== CNOT1, CCR4-NOT transcription complex subunit 1, Bos taurus [F1MHU9] ==

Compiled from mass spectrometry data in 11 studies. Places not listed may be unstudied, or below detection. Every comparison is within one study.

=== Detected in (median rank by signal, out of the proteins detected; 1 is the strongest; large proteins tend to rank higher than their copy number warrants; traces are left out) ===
- arcuate nucleus — #820 of 4300 (1 study)
- kidney — #940 of 5200 (1 study)
- MDBK cells — #820 of 3100 (1 study)
- MDBK cells (Bos taurus with Caprine alphaherpesvirus 1) — #920 of 3100 (1 study)
- granulosa cells — #1100 of 4100 (1 study)
- blastocyst — #950 of 2000 (1 study)
- peripheral blood lymphocytes — #1200 of 1900 (1 study)
- anterior pituitary — #1800 of 3800 (1 study)
- testis — #2000 of 4400 (1 study)
- rumen epithelium — #1900 of 3000 (1 study)
- submandibular gland — #2000 of 3100 (1 study)
- myoblasts — #2600 of 4800 (1 study)